METTL16, RNA N(6)-adenosine-methyltransferase METTL16, Gallus gallus [Q5ZIA0]

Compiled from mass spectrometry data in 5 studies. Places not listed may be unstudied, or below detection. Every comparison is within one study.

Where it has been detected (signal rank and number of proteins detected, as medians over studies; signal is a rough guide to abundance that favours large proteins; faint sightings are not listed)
* chondrogenic micromass culture — no. 1500 of 5900 (1 study)
* DT40 cells — no. 1700 of 5100 (2 studies, 1600 to 1900)
* midbrain — no. 3000 of 5800 (1 study)
* bursa of Fabricius (Gallus gallus with Reticuloendotheliosis virus) — no. 3300 of 5600 (1 study)

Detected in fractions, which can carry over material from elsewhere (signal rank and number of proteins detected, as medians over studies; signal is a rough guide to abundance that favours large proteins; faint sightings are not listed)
* DT40 cells, chromatin — no. 500 of 4200 (1 study)